== Aedes aegypti 5569339 Carnitine o-acyltransferase ==

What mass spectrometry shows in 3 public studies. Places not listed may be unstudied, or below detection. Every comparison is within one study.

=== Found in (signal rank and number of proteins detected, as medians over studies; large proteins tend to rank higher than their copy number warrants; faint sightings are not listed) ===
testis (Aedes aegypti with Wolbachia pipientis) [rank 530 of 2400 (1 study)]
larva [rank 400 of 860 (1 study)]
Aag-2 cells [rank 760 of 1400 (1 study)]
Aag-2 cells (Aedes aegypti with Chikungunya virus) [rank 730 of 1300 (1 study)]

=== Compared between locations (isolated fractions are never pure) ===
Aedes aegypti | early embryo vs testis | 15× lower (n=3)